== JEQ12_000979 – Prelamin-A/C in Ovis aries ==

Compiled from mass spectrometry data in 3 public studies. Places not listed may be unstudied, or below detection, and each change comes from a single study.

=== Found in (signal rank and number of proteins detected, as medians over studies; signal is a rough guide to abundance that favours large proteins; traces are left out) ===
* lymphatic muscle cells: #20 of 770 (1 study)
* liver: #320 of 4800 (1 study)

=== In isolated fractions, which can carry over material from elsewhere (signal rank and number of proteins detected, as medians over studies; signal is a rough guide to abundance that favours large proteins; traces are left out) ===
* amniotic epithelial cells, microvesicle-depleted culture medium: #170 of 2100 (1 study)
* amniotic epithelial cells, culture medium: #250 of 2400 (1 study)